Title: C7H2ORF47 Uncharacterized protein, Gallus gallus [A0A1D5NUQ6]

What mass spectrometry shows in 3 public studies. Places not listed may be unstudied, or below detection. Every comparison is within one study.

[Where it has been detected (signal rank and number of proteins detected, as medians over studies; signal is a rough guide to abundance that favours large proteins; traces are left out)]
• midbrain  no. 2000 of 5800 (1 study)
• chondrogenic micromass culture  no. 2600 of 5900 (1 study)

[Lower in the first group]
• day 15 vs day 1 of chondrogenic culture [chondrogenic micromass cultures from chicken embryonic limb bud chondroprogenitor cells]: 1.5× (n=3)

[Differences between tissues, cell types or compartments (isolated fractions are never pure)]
• migrasomes (trypsin) vs cell body [Gallus gallus embryo cells]: 1.8× higher (n=2)